# LOC100781426 (J domain-containing protein) in Glycine max

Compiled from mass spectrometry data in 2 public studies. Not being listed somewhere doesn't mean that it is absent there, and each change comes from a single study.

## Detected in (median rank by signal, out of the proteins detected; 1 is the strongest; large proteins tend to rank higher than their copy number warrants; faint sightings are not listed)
• root; no. 3500 of 5500 (1 study)
• leaf; no. 4000 of 7200 (1 study)

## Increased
• roots including hypocotyl of 4-day-old soybean seedlings, flooding-tolerant mutant line | flooding (2 days) vs non-flooded, in mutant line | 1.7× (n=3)